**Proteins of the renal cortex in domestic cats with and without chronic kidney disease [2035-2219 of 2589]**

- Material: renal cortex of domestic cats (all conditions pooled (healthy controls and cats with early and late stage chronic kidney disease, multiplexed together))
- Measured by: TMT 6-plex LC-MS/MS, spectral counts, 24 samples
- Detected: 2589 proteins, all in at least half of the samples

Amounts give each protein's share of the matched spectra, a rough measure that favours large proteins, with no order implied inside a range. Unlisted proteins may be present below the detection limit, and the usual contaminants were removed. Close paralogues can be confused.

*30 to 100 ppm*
- A0A291NH74, IgG lambda chain constant region
- A0ABI7W790, Fatty acid binding protein 5
- A0ABI7W8T8, AP complex mu/sigma subunit domain-containing protein
- A0ABI7WFE7, Coiled-coil domain-containing protein
- A0ABI7WV51, Ras-related protein Rab
- A0ABI7X7M6, Drebrin like
- A0ABI7XQS5, Ig-like domain-containing protein
- A0ABI7YWX1, ES1 protein homolog, mitochondrial
- A0ABI7ZAJ7, RRM domain-containing protein
- A0ABI7ZIK5, Tubulin alpha chain
- A0ABI7ZK00, Galectin
- A0ABI7ZNN2, Cystatin domain-containing protein
- AASDHPPT, L-aminoadipate-semialdehyde dehydrogenase-phosphopantetheinyl transferase
- ABHD11, sn-1-specific diacylglycerol lipase ABHD11
- ACTL6A, Actin like 6A
- ADRM1, Adhesion regulating molecule 1
- AGPAT2, 1-acylglycerol-3-phosphate O-acyltransferase
- ALG2, Alpha-1,3/1,6-mannosyltransferase ALG2
- ALPK3, PDZ domain-containing protein
- AMY2B, Alpha-amylase
- ANO6, Anoctamin
- AP2S1, AP-2 complex subunit sigma
- ART4, NAD(P)(+)--arginine ADP-ribosyltransferase
- ATP5MJ, ATP synthase membrane subunit 6.8PL
- ATXN2L, Sm domain-containing protein
- BRK1, BRICK1 subunit of SCAR/WAVE actin nucleating complex
- BSND, Barttin CLCNK type accessory subunit beta
- CALML4, Calmodulin like 4
- CD47, Leukocyte surface antigen CD47
- CD93, CD93 molecule
- CENPB, Centromere protein B
- CFAP58, Cilia- and flagella-associated protein 58 central coiled coil domain-containing protein
- CHMP1A, Chromatin-modifying protein 1a
- CHMP6, Charged multivesicular body protein 6
- CIAPIN1, Anamorsin
- CNPY4, Canopy FGF signaling regulator 4
- CORO2B, Coronin
- CSTB, Cystatin domain-containing protein
- CYGB, superoxide dismutase
- CYP20A1, Cytochrome P450 family 20 subfamily A member 1
- CYP39A1, Cytochrome P450 family 39 subfamily A member 1
- CYRIB, CYFIP related Rac1 interactor B
- DAG1, Dystroglycan 1
- DARS2, Aminoacyl-transfer RNA synthetases class-II family profile domain-containing protein
- DBN1, ADF-H domain-containing protein
- DEF6, PH domain-containing protein
- DIABLO, Direct IAP-binding protein with low pI
- DLGAP4, DLG associated protein 4
- DNAJA4, DnaJ heat shock protein family (Hsp40) member A4
- DPY30, Protein dpy-30 homolog
- DYNLT1, Dynein light chain Tctex-type 1
- DYNLT3, Dynein light chain Tctex-type 3
- EIF3M, Eukaryotic translation initiation factor 3 subunit M
- EMC7, Endoplasmic reticulum membrane protein complex subunit 7
- EMD, LEM domain-containing protein
- EMILIN1, Elastin microfibril interfacer 1
- ENO2, phosphopyruvate hydratase
- ESPN, WH2 domain-containing protein
- EWSR1, EWS RNA binding protein 1
- FAM136A, Protein FAM136A
- FAM98A, Family with sequence similarity 98 member A
- FAXDC2, Fatty acid hydroxylase domain-containing protein
- FBLN5, EGF-like domain-containing protein
- FBXO6, F-box protein 6
- FGF2, Sodium/potassium-transporting ATPase subunit beta-3
- FGF3, Ribosomal protein L15
- FMR1, Fragile X messenger ribonucleoprotein 1
- FN3KRP, protein-ribulosamine 3-kinase
- FXR1, RNA-binding protein FXR1
- GBP5, GB1/RHD3-type G domain-containing protein
- GDA, Guanine deaminase
- GNG2, Guanine nucleotide-binding protein subunit gamma
- GNL1, Guanine nucleotide-binding protein-like 1
- HBS1L, HBS1-like protein
- HIP1R, Huntingtin interacting protein 1 related
- HM13, Histocompatibility minor 13
- HSPB6, SHSP domain-containing protein
- IGFALS, Insulin like growth factor binding protein acid labile subunit
- IMPA2, Inositol-1-monophosphatase
- ITGB2, Integrin beta
- LAMTOR2, Late endosomal/lysosomal adaptor, MAPK and MTOR activator 2
- LAMTOR3, Ragulator complex protein LAMTOR3
- LEMD2, LEM domain-containing protein
- LOC101090552, C2 domain-containing protein
- LOC101090556, Tubulin alpha chain
- LOC102901344, Arpin
- LRRC47, B3/B4 tRNA-binding domain-containing protein
- LSM4, U6 snRNA-associated Sm-like protein LSm4
- LYRM4, Complex 1 LYR protein domain-containing protein
- MAL2, MARVEL domain-containing protein
- MAP2K1, Dual specificity mitogen-activated protein kinase kinase 1
- MAPK9, Stress-activated protein kinase JNK
- MCM10, Protein MCM10 homolog
- METAP1, C6H2-type domain-containing protein
- MOCS1, Radical SAM core domain-containing protein
- MRI1, Methylthioribose-1-phosphate isomerase
- MRPL45, Large ribosomal subunit protein mL45
- MRPL50, Large ribosomal subunit protein mL50
- MRPS17, Mitochondrial ribosomal protein S17
- MRPS27, Mitochondrial ribosomal protein S27
- MSI2, RRM domain-containing protein
- MTCL3, SOGA coiled-coil domain-containing protein
- MYADM, MARVEL domain-containing protein
- MYG1, MYG1 exonuclease
- NAP1L1, Nucleosome assembly protein 1 like 1
- NDUFB1, NADH dehydrogenase [ubiquinone] 1 beta subcomplex subunit 1
- NEBL, SH3 domain-containing protein
- NEXN, Ig-like domain-containing protein
- NOP58, Nop domain-containing protein
- NT5C2, Cytosolic purine 5'-nucleotidase
- NUDCD2, CS domain-containing protein
- NUP155, Nucleoporin 155
- OXA1L, Membrane insertase YidC/Oxa/ALB C-terminal domain-containing protein
- PAM16, Presequence translocase associated motor 16
- PCOLCE, Procollagen C-endopeptidase enhancer
- PEX14, Peroxisomal membrane protein PEX14
- PEX5, Peroxisomal targeting signal 1 receptor
- PFDN1, Prefoldin subunit 1
- PHKA2, Phosphorylase b kinase regulatory subunit
- PI3, Peptidase inhibitor 3
- PLCD1, Phosphoinositide phospholipase C
- PPME1, Protein phosphatase methylesterase 1
- PPP6C, Serine/threonine-protein phosphatase
- PPT1, Palmitoyl-protein thioesterase 1
- PRG3, C-type lectin domain-containing protein
- PRNP, Major prion protein
- PRRC2A, BAT2 N-terminal domain-containing protein
- PSMB1, Proteasome subunit beta
- PUM1, Pumilio homolog 1
- Q6BCI1, Small ribosomal subunit protein eS19
- RABGAP1, RAB GTPase activating protein 1
- RBPMS, RNA binding protein, mRNA processing factor
- REEP5, Receptor expression-enhancing protein
- RNF114, RING-type E3 ubiquitin transferase
- RPL35, Large ribosomal subunit protein uL29
- RPS24, 40S ribosomal protein S24
- S100A4, Protein S100
- SAMD13, Cytochrome c oxidase subunit 7A1, mitochondrial
- SAP18, 18 kDa Sin3-associated polypeptide
- SCAMP3, Secretory carrier-associated membrane protein
- SCRIB, PDZ domain-containing protein
- SCRN3, Secernin 3
- SDC1, Syndecan
- SDHC, Succinate dehydrogenase cytochrome b560 subunit, mitochondrial
- SEC24D, SEC24 homolog D, COPII coat complex component
- SF3B6, RRM domain-containing protein
- SGK2, Serum/glucocorticoid regulated kinase 2
- SHTN1, Shootin-1
- SLC22A6, Major facilitator superfamily (MFS) profile domain-containing protein
- SLC28A1, Sodium/nucleoside cotransporter
- SLC44A4, Choline transporter-like protein
- SLC6A19, Transporter
- SMARCA5, SWI/SNF related, matrix associated, actin dependent regulator of chromatin, subfamily a, member 5
- SNAP23, Synaptosomal-associated protein
- SNRPB, Small nuclear ribonucleoprotein-associated protein
- SNX27, Sorting nexin 27
- SRP14, Signal recognition particle 14 kDa protein
- STOM, Band 7 domain-containing protein
- STX4, t-SNARE coiled-coil homology domain-containing protein
- SURF1, SURF1-like protein
- SYNGR2, Synaptogyrin
- SYNPO, Synaptopodin
- TBCB, Tubulin folding cofactor B
- TBRG4, FAST kinase domain-containing protein 4
- TCERG1, Transcription elongation regulator 1
- TEX264, Testis expressed 264, ER-phagy receptor
- THRAP3, Thyroid hormone receptor associated protein 3
- TIMM22, Mitochondrial import inner membrane translocase subunit TIM22
- TK2, Deoxynucleoside kinase domain-containing protein
- TM9SF2, Transmembrane 9 superfamily member
- TMEM33, Transmembrane protein 33
- TMX4, Thioredoxin domain-containing protein
- TOMM40, Translocase of outer mitochondrial membrane 40
- TPK1, Thiamin pyrophosphokinase thiamin-binding domain-containing protein
- TPPP3, Tubulin polymerization-promoting protein family member 3
- TPRKB, TP53RK binding protein
- TRA2B, RRM domain-containing protein
- TRIB1, GP-PDE domain-containing protein
- TSC22D1, TSC22 domain family protein 1
- TSPAN6, Tetraspanin
- TTN, Titin
- UBXN4, UBX domain-containing protein 4
- UMPS, Uridine 5'-monophosphate synthase
- WASHC3, WASH complex subunit 3
- WDR11, WD repeat domain 11